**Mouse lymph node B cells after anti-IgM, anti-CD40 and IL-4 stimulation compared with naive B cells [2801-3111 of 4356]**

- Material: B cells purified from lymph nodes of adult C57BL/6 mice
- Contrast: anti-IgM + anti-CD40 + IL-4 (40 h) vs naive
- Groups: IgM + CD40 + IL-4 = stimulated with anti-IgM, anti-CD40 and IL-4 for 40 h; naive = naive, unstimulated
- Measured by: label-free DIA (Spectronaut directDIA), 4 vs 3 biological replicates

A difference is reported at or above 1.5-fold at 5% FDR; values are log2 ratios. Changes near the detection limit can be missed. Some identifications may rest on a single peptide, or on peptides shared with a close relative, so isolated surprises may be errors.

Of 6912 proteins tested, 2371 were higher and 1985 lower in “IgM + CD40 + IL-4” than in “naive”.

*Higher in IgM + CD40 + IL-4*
- Agfg1 – Arf-GAP domain and FG repeat-containing protein 1  +1.2, 4/4 agree
- Rps25 – Small ribosomal subunit protein eS25  +1.2, 4/4 agree
- Cct4 – T-complex protein 1 subunit delta  +1.2, 4/4 agree
- Bysl – Bystin  +1.2, 4/4 agree
- Nol6 – Nucleolar protein 6  +1.2, 4/4 agree
- Nckipsd – NCK-interacting protein with SH3 domain  +1.2, 4/4 agree
- Pdcl3 – Phosducin-like protein 3  +1.2, 4/4 agree
- Pgam5 – Serine/threonine-protein phosphatase PGAM5, mitochondrial  +1.2, 4/4 agree
- Mtdh – Protein LYRIC  +1.2, 4/4 agree
- Ecpas – Proteasome adapter and scaffold protein ECM29  +1.2, 4/4 agree
- Stat4 – Signal transducer and activator of transcription 4  +1.2, 4/4 agree
- Ddx56 – Probable ATP-dependent RNA helicase DDX56  +1.2, 4/4 agree
- Haus4 – HAUS augmin-like complex subunit 4  +1.2, 4/4 agree
- Rusc1 – AP-4 complex accessory subunit RUSC1  +1.2, 4/4 agree
- Mrps18a – Large ribosomal subunit protein mL66  +1.2, 4/4 agree
- Erg28 – Ergosterol biosynthetic protein 28 homolog  +1.2, 4/4 agree
- Rps15 – Small ribosomal subunit protein uS19  +1.2, 4/4 agree
- Arid5b – AT-rich interactive domain-containing protein 5B  +1.2, 4/4 agree
- Mrpl27 – Large ribosomal subunit protein bL27m  +1.2, 4/4 agree
- Tfpt – TCF3 fusion partner homolog  +1.2, 4/4 agree
- Zcchc7 – Zinc finger CCHC domain-containing protein 7  +1.2, 4/4 agree
- Usp16 – Ubiquitin carboxyl-terminal hydrolase 16  +1.2, 4/4 agree
- Tdp2 – Tyrosyl-DNA phosphodiesterase 2  +1.2, 4/4 agree
- Rmdn3 – Regulator of microtubule dynamics protein 3  +1.2, 4/4 agree
- Smad1 – Mothers against decapentaplegic homolog 1  +1.2, 4/4 agree
- Gemin5 – Gem-associated protein 5  +1.2, 4/4 agree
- Trmt1l – tRNA (guanine(27)-N(2))-dimethyltransferase  +1.2, 4/4 agree
- Rnaseh2b – Ribonuclease H2 subunit B  +1.2, 4/4 agree
- Selenoi – Ethanolaminephosphotransferase 1  +1.2, 4/4 agree
- Pop1 – Q8Processing of 1, ribonuclease P/MRP family, (S. cerevisiae)  +1.2, 4/4 agree
- Eif3a – Eukaryotic translation initiation factor 3 subunit A  +1.2, 4/4 agree
- Zc3h7a – E9Zinc finger CCCH type containing 7 A  +1.2, 4/4 agree
- Hccs – Holocytochrome c-type synthase  +1.2, 4/4 agree
- Rfc2 – Replication factor C subunit 2  +1.2, 4/4 agree
- Rel – Proto-oncogene c-Rel  +1.2, 4/4 agree
- Tefm – Transcription elongation factor, mitochondrial  +1.2, 4/4 agree
- Tma16 – Translation machinery-associated protein 16  +1.2, 4/4 agree
- Pfkl – ATP-dependent 6-phosphofructokinase, liver type  +1.2, 4/4 agree
- Gbp7 – Guanylate-binding protein 7  +1.2, 4/4 agree
- Slx4 – Structure-specific endonuclease subunit SLX4  +1.2, 4/4 agree
- Hspe1 – 10 kDa heat shock protein, mitochondrial  +1.2, 4/4 agree
- Rsl24d1 – Probable ribosome biogenesis protein RLP24  +1.2, 4/4 agree
- Txnl1 – Thioredoxin-like protein 1  +1.2, 4/4 agree
- H2-K1 – H-2 class I histocompatibility antigen, K-B alpha chain  +1.2, 4/4 agree
- Rps12 – Small ribosomal subunit protein eS12  +1.2, 4/4 agree
- Rpl7a – Large ribosomal subunit protein eL8  +1.1, 4/4 agree
- Hsp90aa1 – Heat shock protein HSP 90-alpha  +1.1, 4/4 agree
- Cers2 – Ceramide synthase 2  +1.1, 4/4 agree
- Znf608 – Zinc finger protein 608  +1.1, 4/4 agree
- Pus7 – Pseudouridylate synthase 7 homolog  +1.1, 4/4 agree
- Mrpl11 – Large ribosomal subunit protein uL11m  +1.1, 4/4 agree
- Phgdh – D-3-phosphoglycerate dehydrogenase  +1.1, 4/4 agree
- Atp2a2 – Sarcoplasmic/endoplasmic reticulum calcium ATPase 2  +1.1, 4/4 agree
- Ppp2r1b – Serine/threonine-protein phosphatase 2A 65 kDa regulatory subunit A beta isoform  +1.1, 4/4 agree
- Mrps17 – Small ribosomal subunit protein uS17m  +1.1, 4/4 agree
- Snapc4 – snRNA-activating protein complex subunit 4  +1.1, 4/4 agree
- Odf2l – Protein BCAP  +1.1, 4/4 agree
- Aprt – Adenine phosphoribosyltransferase  +1.1, 4/4 agree
- Mrpl28 – Large ribosomal subunit protein bL28m  +1.1, 4/4 agree
- Wdr12 – Ribosome biogenesis protein WDR12  +1.1, 4/4 agree
- Rcl1 – RNA 3'-terminal phosphate cyclase-like protein  +1.1, 4/4 agree
- Cct2 – T-complex protein 1 subunit beta  +1.1, 4/4 agree
- Map1lc3b – Microtubule-associated protein 1 light chain 3 beta  +1.1, 4/4 agree
- Ndufaf8 – NADH dehydrogenase [ubiquinone] 1 alpha subcomplex assembly factor 8  +1.1, 4/4 agree
- Rnaseh2a – Ribonuclease H2 subunit A  +1.1, 4/4 agree
- Mbd3 – Methyl-CpG-binding domain protein 3  +1.1, 4/4 agree
- Ptrhd1 – Putative peptidyl-tRNA hydrolase PTRHD1  +1.1, 4/4 agree
- Pygo2 – Q3Pygopus 2  +1.1, 4/4 agree
- Msh6 – DNA mismatch repair protein Msh6  +1.1, 4/4 agree
- Tjap1 – Tight junction-associated protein 1  +1.1, 4/4 agree
- Chd1 – Chromodomain-helicase-DNA-binding protein 1  +1.1, 4/4 agree
- Eif2b1 – Translation initiation factor eIF2B subunit alpha  +1.1, 4/4 agree
- Rexo2 – Oligoribonuclease, mitochondrial  +1.1, 4/4 agree
- Cmc1 – COX assembly mitochondrial protein homolog  +1.1, 4/4 agree
- Rpl30 – Large ribosomal subunit protein eL30  +1.1, 4/4 agree
- Arl2 – ADP-ribosylation factor-like protein 2  +1.1, 4/4 agree
- Mmgt1 – ER membrane protein complex subunit 5  +1.1, 4/4 agree
- Lyrm7 – Complex III assembly factor LYRM7  +1.1, 4/4 agree
- Fcf1 – rRNA-processing protein FCF1 homolog  +1.1, 4/4 agree
- Tcp1 – T-complex protein 1 subunit alpha  +1.1, 4/4 agree
- Rack1 – Small ribosomal subunit protein RACK1  +1.1, 4/4 agree
- Prrc2c – Protein PRRC2C  +1.1, 4/4 agree
- Ciao2a – Cytosolic iron-sulfur assembly component 2A  +1.1, 4/4 agree
- Kif16b – Kinesin-like protein KIF16B  +1.1, 4/4 agree
- Xrcc6 – X-ray repair cross-complementing protein 6  +1.1, 4/4 agree
- Rrbp1 – Ribosome-binding protein 1  +1.1, 4/4 agree
- Gon4l – GON-4-like protein  +1.1, 4/4 agree
- Bet1l – BET1-like protein  +1.1, 4/4 agree
- Tgm2 – Protein-glutamine gamma-glutamyltransferase 2  +1.1, 4/4 agree
- Rpap3 – RNA polymerase II-associated protein 3  +1.1, 4/4 agree
- Dnajb5 – DnaJ homolog subfamily B member 5  +1.1, 4/4 agree
- Pdap1 – 28 kDa heat- and acid-stable phosphoprotein  +1.1, 4/4 agree
- Rpl24 – Large ribosomal subunit protein eL24  +1.1, 4/4 agree
- Dnaaf10 – Dynein axonemal assembly factor 10  +1.1, 4/4 agree
- Polr3d – DNA-directed RNA polymerase III subunit RPC4  +1.1, 4/4 agree
- Mrfap1 – MORF4 family-associated protein 1  +1.1, 4/4 agree
- Ecd – Protein ecdysoneless homolog  +1.1, 4/4 agree
- Med27 – Mediator of RNA polymerase II transcription subunit 27  +1.1, 4/4 agree
- Ddx3x – ATP-dependent RNA helicase DDX3X  +1.1, 4/4 agree
- Dgkd – Diacylglycerol kinase delta  +1.1, 4/4 agree
- Mrpl19 – Large ribosomal subunit protein bL19m  +1.1, 4/4 agree
- Mpp7 – MAGUK p55 subfamily member 7  +1.1, 4/4 agree
- Elp1 – Elongator complex protein 1  +1.1, 4/4 agree
- Med7 – Mediator of RNA polymerase II transcription subunit 7  +1.1, 4/4 agree
- Rrs1 – Ribosome biogenesis regulatory protein homolog  +1.1, 4/4 agree
- Dlg1 – Disks large homolog 1  +1.1, 4/4 agree
- Gmds – GDP-mannose 4,6 dehydratase  +1.1, 4/4 agree
- Kti12 – Protein KTI12 homolog  +1.1, 4/4 agree
- Ehmt2 – Histone-lysine N-methyltransferase EHMT2  +1.1, 4/4 agree
- Mrps11 – Small ribosomal subunit protein uS11m  +1.1, 4/4 agree
- Eef1a2 – Elongation factor 1-alpha 2  +1.1, 4/4 agree
- Nup43 – Nucleoporin Nup43  +1.1, 4/4 agree
- Nup85 – Nuclear pore complex protein Nup85  +1.1, 4/4 agree
- Mars2 – Methionine--tRNA ligase, mitochondrial  +1.1, 4/4 agree
- Igtp – Immunity-related GTPase family M protein 3  +1.1, 4/4 agree
- Parl – Presenilin-associated rhomboid-like protein, mitochondrial  +1.1, 4/4 agree
- Ythdf1 – YTH domain-containing family protein 1  +1.1, 4/4 agree
- C1qbp – Complement component 1 Q subcomponent-binding protein, mitochondrial  +1.1, 4/4 agree
- Nfkb1 – Nuclear factor NF-kappa-B p105 subunit  +1.1, 4/4 agree
- Abce1 – ATP-binding cassette sub-family E member 1  +1.1, 4/4 agree
- Ghitm – Growth hormone-inducible transmembrane protein  +1.1, 4/4 agree
- Pold3 – DNA polymerase delta subunit 3  +1.1, 4/4 agree
- Nop53 – Ribosome biogenesis protein NOP53  +1.1, 4/4 agree
- Hspa5 – Endoplasmic reticulum chaperone BiP  +1.1, 4/4 agree
- Eif1ax – Eukaryotic translation initiation factor 1A, X-chromosomal  +1.1, 4/4 agree
- Dock5 – Dedicator of cytokinesis protein 5  +1.1, 4/4 agree
- Psmg4 – Proteasome assembly chaperone 4  +1.1, 4/4 agree
- Rpl14 – Large ribosomal subunit protein eL14  +1.1, 4/4 agree
- Mrpl37 – Large ribosomal subunit protein mL37  +1.1, 4/4 agree
- Nudt9 – ADP-ribose pyrophosphatase, mitochondrial  +1.1, 4/4 agree
- Pbdc1 – Protein PBDC1  +1.1, 4/4 agree
- Thg1l – Probable tRNA(His) guanylyltransferase  +1.1, 4/4 agree
- Kif13b – A0A286Kinesin family member 13B  +1.1, 4/4 agree
- Tecr – Very-long-chain enoyl-CoA reductase  +1.1, 4/4 agree
- Elac2 – Zinc phosphodiesterase ELAC protein 2  +1.1, 4/4 agree
- Mrps33 – Small ribosomal subunit protein mS33  +1.1, 4/4 agree
- Slc25a15 – Mitochondrial ornithine transporter 1  +1.1, 4/4 agree
- Ppp4r2 – Serine/threonine-protein phosphatase 4 regulatory subunit 2  +1.1, 4/4 agree
- Rars1 – Arginine--tRNA ligase, cytoplasmic  +1.1, 4/4 agree
- Suz12 – Polycomb protein Suz12  +1.1, 4/4 agree
- Mrps9 – Small ribosomal subunit protein uS9m  +1.1, 4/4 agree
- Zdhhc5 – Palmitoyltransferase ZDHHC5  +1.1, 4/4 agree
- Tars3 – Threonine--tRNA ligase 2, cytoplasmic  +1.1, 4/4 agree
- Cdc26 – Anaphase-promoting complex subunit CDC26  +1.1, 4/4 agree
- Mrpl39 – Large ribosomal subunit protein mL39  +1.1, 4/4 agree
- Poldip2 – Polymerase delta-interacting protein 2  +1.1, 4/4 agree
- Nup214 – Nuclear pore complex protein Nup214  +1.1, 4/4 agree
- Tmem147 – BOS complex subunit TMEM147  +1.1, 4/4 agree
- Rplp0 – Large ribosomal subunit protein uL10  +1.1, 4/4 agree
- Lrpap1 – Alpha-2-macroglobulin receptor-associated protein  +1.1, 4/4 agree
- Tango6 – Transport and Golgi organization protein 6 homolog  +1.1, 4/4 agree
- Dtymk – Thymidylate kinase  +1.1, 4/4 agree
- Hmbs – Porphobilinogen deaminase  +1.1, 4/4 agree
- Sel1l – Protein sel-1 homolog 1  +1.1, 4/4 agree
- Spryd7 – SPRY domain-containing protein 7  +1.1, 4/4 agree
- Cct5 – T-complex protein 1 subunit epsilon  +1.1, 4/4 agree

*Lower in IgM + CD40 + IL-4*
- Cdk5 – Cyclin-dependent kinase 5  -1.1, 4/4 agree
- Prkx – cAMP-dependent protein kinase catalytic subunit PRKX  -1.1, 4/4 agree
- Slc25a20 – Mitochondrial carnitine/acylcarnitine carrier protein  -1.1, 4/4 agree
- Rmdn1 – Regulator of microtubule dynamics protein 1  -1.1, 4/4 agree
- Cyfip2 – Cytoplasmic FMR1-interacting protein 2  -1.1, 4/4 agree
- Pitpnm2 – Membrane-associated phosphatidylinositol transfer protein 2  -1.1, 4/4 agree
- Akap10 – A-kinase anchor protein 10, mitochondrial  -1.1, 4/4 agree
- Aff1 – AF4/FMR2 family member 1  -1.1, 4/4 agree
- Agpat3 – 1-acyl-sn-glycerol-3-phosphate acyltransferase gamma  -1.1, 4/4 agree
- Dpm1 – Dolichol-phosphate mannosyltransferase subunit 1  -1.1, 4/4 agree
- Angel2 – Protein angel homolog 2  -1.1, 4/4 agree
- Qrsl1 – Glutamyl-tRNA(Gln) amidotransferase subunit A, mitochondrial  -1.1, 4/4 agree
- Hnrnpul1 – Heterogeneous nuclear ribonucleoprotein U-like protein 1  -1.1, 4/4 agree
- Prdm2 – A2A7PR domain containing 2, with ZNF domain  -1.1, 4/4 agree
- Tcea1 – Transcription elongation factor A protein 1  -1.1, 4/4 agree
- Cd53 – Leukocyte surface antigen CD53  -1.1, 4/4 agree
- Chtop – Chromatin target of PRMT1 protein  -1.1, 4/4 agree
- Pou2f1 – POU domain, class 2, transcription factor 1  -1.1, 4/4 agree
- Rassf4 – Ras association domain-containing protein 4  -1.1, 4/4 agree
- Slc9a1 – Sodium/hydrogen exchanger 1  -1.1, 4/4 agree
- Dennd5b – DENN domain-containing protein 5B  -1.1, 4/4 agree
- Stk3 – Serine/threonine-protein kinase 3  -1.1, 4/4 agree
- Mettl26 – Methyltransferase-like 26  -1.1, 4/4 agree
- Ppp6r2 – Serine/threonine-protein phosphatase 6 regulatory subunit 2  -1.1, 4/4 agree
- Uba5 – Ubiquitin-like modifier-activating enzyme 5  -1.1, 4/4 agree
- Scamp3 – Secretory carrier-associated membrane protein 3  -1.1, 4/4 agree
- Zfyve26 – Zinc finger FYVE domain-containing protein 26  -1.1, 4/4 agree
- Tada2b – D3Z4Transcriptional adapter  -1.1, 4/4 agree
- Spg11 – Spatacsin  -1.1, 4/4 agree
- Csnk1g2 – Casein kinase I isoform gamma-2  -1.1, 4/4 agree
- Tor1aip1 – Torsin-1A-interacting protein 1  -1.1, 4/4 agree
- Vps16 – Vacuolar protein sorting-associated protein 16 homolog  -1.1, 4/4 agree
- Actr3 – Actin-related protein 3  -1.1, 4/4 agree
- Cmc4 – Cx9C motif-containing protein 4  -1.1, 4/4 agree
- Vps8 – Vacuolar protein sorting-associated protein 8 homolog  -1.1, 4/4 agree
- B4galnt1 – Beta-1,4 N-acetylgalactosaminyltransferase 1  -1.1, 4/4 agree
- Gpr180 – Integral membrane protein GPR180  -1.1, 3/3 agree
- Foxo3 – Forkhead box protein O3  -1.1, 4/4 agree
- Vps33a – Vacuolar protein sorting-associated protein 33A  -1.1, 4/4 agree
- Morc3 – MORC family CW-type zinc finger protein 3  -1.1, 4/4 agree
- Fermt3 – Fermitin family homolog 3  -1.1, 4/4 agree
- Jarid2 – Protein Jumonji  -1.1, 4/4 agree
- Capg – Macrophage-capping protein  -1.1, 4/4 agree
- Pafah1b3 – Platelet-activating factor acetylhydrolase IB subunit alpha1  -1.1, 4/4 agree
- Gpx4 – Phospholipid hydroperoxide glutathione peroxidase GPX4  -1.1, 4/4 agree
- Q3UE31 – Uncharacterized protein KIAA0930 homolog  -1.1, 4/4 agree
- Slc9a7 – Sodium/hydrogen exchanger 7  -1.1, 4/4 agree
- Csgalnact2 – Chondroitin sulfate N-acetylgalactosaminyltransferase 2  -1.1, 3/3 agree
- Ptprj – Receptor-type tyrosine-protein phosphatase eta  -1.1, 4/4 agree
- Ano6 – Anoctamin-6  -1.1, 4/4 agree
- Hdhd2 – Haloacid dehalogenase-like hydrolase domain-containing protein 2  -1.1, 4/4 agree
- Tbc1d20 – TBC1 domain family member 20  -1.1, 4/4 agree
- Mob4 – MOB-like protein phocein  -1.1, 4/4 agree
- Cast – Calpastatin  -1.1, 4/4 agree
- Brpf1 – Peregrin  -1.1, 4/4 agree
- Mapk14 – Mitogen-activated protein kinase 14  -1.1, 4/4 agree
- Crkl – Crk-like protein  -1.1, 4/4 agree
- Wdfy4 – WD repeat- and FYVE domain-containing protein 4  -1.1, 4/4 agree
- Plac8 – Placenta-specific gene 8 protein  -1.1, 4/4 agree
- Lemd2 – LEM domain-containing protein 2  -1.1, 4/4 agree
- Washc5 – WASH complex subunit 5  -1.1, 4/4 agree
- Bend5 – BEN domain-containing protein 5  -1.1, 4/4 agree
- Scaf4 – SR-related and CTD-associated factor 4  -1.1, 4/4 agree
- Fam133b – Protein FAM133B  -1.1, 4/4 agree
- Hnrnpul2 – Heterogeneous nuclear ribonucleoprotein U-like protein 2  -1.1, 4/4 agree
- Kmt5b – Histone-lysine N-methyltransferase KMT5B  -1.1, 4/4 agree
- Bcas3 – BCAS3 microtubule associated cell migration factor  -1.1, 4/4 agree
- Pcbp3 – Poly(rC)-binding protein 3  -1.1, 4/4 agree
- Trappc13 – Trafficking protein particle complex subunit 13  -1.1, 4/4 agree
- Ptpn6 – Tyrosine-protein phosphatase non-receptor type 6  -1.1, 4/4 agree
- Mideas – E9Q2Mitotic deacetylase associated SANT domain protein  -1.1, 4/4 agree
- Esyt2 – Extended synaptotagmin-2  -1.1, 4/4 agree
- Papss1 – Bifunctional 3'-phosphoadenosine 5'-phosphosulfate synthase 1  -1.1, 4/4 agree
- Tbc1d14 – TBC1 domain family member 14  -1.1, 4/4 agree
- Inpp5k – Inositol polyphosphate 5-phosphatase K  -1.1, 4/4 agree
- Ppp1r9b – Neurabin-2  -1.1, 4/4 agree
- Parp10 – Protein mono-ADP-ribosyltransferase PARP10  -1.1, 4/4 agree
- Ube3b – Ubiquitin-protein ligase E3B  -1.1, 4/4 agree
- Ciita – MHC class II transactivator  -1.1, 4/4 agree
- Osbpl2 – Oxysterol-binding protein-related protein 2  -1.1, 4/4 agree
- Nagk – N-acetyl-D-glucosamine kinase  -1.1, 4/4 agree
- Evl – Ena/VASP-like protein  -1.1, 4/4 agree
- P06330 – Ig heavy chain V region AC38 205.12  -1.1, 4/4 agree
- Mtmr3 – Phosphatidylinositol-3,5-bisphosphate 3-phosphatase MTMR3  -1.1, 4/4 agree
- Ccar2 – Cell cycle and apoptosis regulator protein 2  -1.0, 4/4 agree
- Syne2 – Nesprin-2  -1.0, 4/4 agree
- Pik3r4 – Phosphoinositide 3-kinase regulatory subunit 4  -1.0, 4/4 agree
- Cep68 – Centrosomal protein of 68 kDa  -1.0, 4/4 agree
- C2cd2l – Phospholipid transfer protein C2CD2L  -1.0, 4/4 agree
- Tnks1bp1 – 182 kDa tankyrase-1-binding protein  -1.0, 4/4 agree
- Lgals1 – Galectin-1  -1.0, 4/4 agree
- Pkn1 – Serine/threonine-protein kinase N1  -1.0, 4/4 agree
- Hs1bp3 – HCLS1-binding protein 3  -1.0, 4/4 agree
- Arpc4 – Actin-related protein 2/3 complex subunit 4  -1.0, 4/4 agree
- Mapkap1 – Target of rapamycin complex 2 subunit MAPKAP1  -1.0, 4/4 agree
- Sipa1l1 – Signal-induced proliferation-associated 1-like protein 1  -1.0, 4/4 agree
- Ppa2 – Inorganic pyrophosphatase 2, mitochondrial  -1.0, 4/4 agree
- Hnrnph3 – D3Heterogeneous nuclear ribonucleoprotein H3  -1.0, 4/4 agree
- Sema4b – Semaphorin-4B  -1.0, 4/4 agree
- Taok3 – Serine/threonine-protein kinase TAO3  -1.0, 4/4 agree
- Dr1 – Protein Dr1  -1.0, 4/4 agree
- Mccc1 – Methylcrotonoyl-CoA carboxylase subunit alpha, mitochondrial  -1.0, 4/4 agree
- Prpf38b – Pre-mRNA-splicing factor 38B  -1.0, 4/4 agree
- Senp8 – Sentrin-specific protease 8  -1.0, 4/4 agree
- Ppox – Protoporphyrinogen oxidase  -1.0, 4/4 agree
- Pgls – 6-phosphogluconolactonase  -1.0, 4/4 agree
- Bcl6 – B-cell lymphoma 6 protein homolog  -1.0, 4/4 agree
- Nol12 – Nucleolar protein 12  -1.0, 4/4 agree
- Bltp2 – Bridge-like lipid transfer protein family member 2  -1.0, 4/4 agree
- Picalm – Phosphatidylinositol-binding clathrin assembly protein  -1.0, 4/4 agree
- Arid3b – AT-rich interactive domain-containing protein 3B  -1.0, 4/4 agree
- Ankrd11 – Ankyrin repeat domain-containing protein 11  -1.0, 4/4 agree
- Akr7a2 – Aflatoxin B1 aldehyde reductase member 2  -1.0, 4/4 agree
- Msh3 – DNA mismatch repair protein Msh3  -1.0, 4/4 agree
- Arid1b – AT-rich interactive domain-containing protein 1B  -1.0, 4/4 agree
- Tnk2 – Activated CDC42 kinase 1  -1.0, 4/4 agree
- Nudt16l1 – Tudor-interacting repair regulator protein  -1.0, 4/4 agree
- Actr3b – Actin-related protein 3B  -1.0, 4/4 agree
- Mocs1 – Molybdenum cofactor biosynthesis protein 1  -1.0, 4/4 agree
- Rps6ka3 – Ribosomal protein S6 kinase alpha-3  -1.0, 4/4 agree
- Znf746 – Zinc finger protein 746  -1.0, 4/4 agree
- Pcbd2 – Pterin-4-alpha-carbinolamine dehydratase 2  -1.0, 4/4 agree
- Aldh6a1 – Methylmalonate-semialdehyde/malonate-semialdehyde dehydrogenase [acylating], mitochondrial  -1.0, 4/4 agree
- Sh2d3c – SH2 domain-containing protein 3C  -1.0, 4/4 agree
- Inpp5d – Phosphatidylinositol 3,4,5-trisphosphate 5-phosphatase 1  -1.0, 4/4 agree
- Sntb2 – Beta-2-syntrophin  -1.0, 4/4 agree
- Capzb – F-actin-capping protein subunit beta  -1.0, 4/4 agree
- Hycc1 – Hyccin  -1.0, 4/4 agree
- Cfl2 – Cofilin-2  -1.0, 4/4 agree
- Psmd5 – 26S proteasome non-ATPase regulatory subunit 5  -1.0, 4/4 agree
- Pithd1 – PITH domain-containing protein 1  -1.0, 4/4 agree
- Acd – Adrenocortical dysplasia protein  -1.0, 4/4 agree
- Vps39 – Vam6/Vps39-like protein  -1.0, 4/4 agree
- Mpv17 – Mitochondrial inner membrane protein Mpv17  -1.0, 4/4 agree
- Ankfy1 – Rabankyrin-5  -1.0, 4/4 agree
- Echs1 – Enoyl-CoA hydratase, mitochondrial  -1.0, 4/4 agree
- Prpsap2 – Phosphoribosyl pyrophosphate synthase-associated protein 2  -1.0, 4/4 agree
- Arpc5 – Actin-related protein 2/3 complex subunit 5  -1.0, 4/4 agree
- Rapgef6 – Q5Rap guanine nucleotide exchange factor (GEF) 6  -1.0, 4/4 agree
- Tspan13 – Tetraspanin-13  -1.0, 4/4 agree
- Ndufa11 – NADH dehydrogenase [ubiquinone] 1 alpha subcomplex subunit 11  -1.0, 4/4 agree
- Snx5 – Sorting nexin-5  -1.0, 4/4 agree
- Bacc1 – BPTF-associated chromatin complex component 1  -1.0, 4/4 agree
- Nrbp1 – Nuclear receptor-binding protein  -1.0, 4/4 agree
- Bcas2 – Pre-mRNA-splicing factor SPF27  -1.0, 4/4 agree
- Ptpre – Receptor-type tyrosine-protein phosphatase epsilon  -1.0, 4/4 agree
- Pts – 6-pyruvoyl tetrahydrobiopterin synthase  -1.0, 4/4 agree
- Mlxip – MLX-interacting protein  -1.0, 4/4 agree
- Cwf19l1 – CWF19-like protein 1  -1.0, 4/4 agree
- Ubn1 – Ubinuclein-1  -1.0, 4/4 agree
- Mob1b – MOB kinase activator 1B  -1.0, 4/4 agree
- Mtmr6 – Phosphatidylinositol-3,5-bisphosphate 3-phosphatase MTMR6  -1.0, 4/4 agree
- Phf3 – B2PHD finger protein 3  -1.0, 4/4 agree
- Whr1 – Winged helix repair factor 1  -1.0, 4/4 agree
- Trmt11 – tRNA (guanine(10)-N(2))-methyltransferase TRMT11  -1.0, 4/4 agree